## Danio rerio p4hb (Protein disulfide-isomerase) [A0A0R4IPV5]

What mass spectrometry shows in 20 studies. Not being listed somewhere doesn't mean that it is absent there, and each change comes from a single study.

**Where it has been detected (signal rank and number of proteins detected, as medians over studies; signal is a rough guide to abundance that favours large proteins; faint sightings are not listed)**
* PAC2 cells	rank 34 of 6400 (1 study)
* testis	rank 54 of 1100 (1 study)
* endothelial cells	rank 80 of 2000 (1 study)
* sperm	rank 140 of 4700 (1 study)
* larval trunk	rank 200 of 5700 (1 study)
* embryo	rank 110 of 1500 (3 studies, 19 to 220)
* atrium	rank 210 of 5300 (1 study)
* eye	rank 160 of 2700 (1 study)
* gastrointestinal tract	rank 140 of 1700 (1 study)
* ventricle	rank 290 of 5000 (1 study)
* gut	rank 150 of 480 (1 study)
* heart	rank 300 of 1200 (1 study)
* heart ventricle	rank 210 of 440 (1 study)
* heart atrium	rank 300 of 830 (1 study)
* larva	rank 950 of 3700 (2 studies, 70 to 1800)
* tectum and habenula	rank 450 of 720 (1 study)
* liver	rank 1400 of 3000 (2 studies, 19 to 2700)

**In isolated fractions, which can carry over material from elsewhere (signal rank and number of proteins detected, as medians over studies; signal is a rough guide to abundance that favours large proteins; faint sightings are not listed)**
* retina photoreceptors, outer segments	rank 190 of 1000 (1 study)
* lens, cortex	rank 340 of 1600 (1 study)
* lens, nucleus	rank 360 of 1500 (1 study)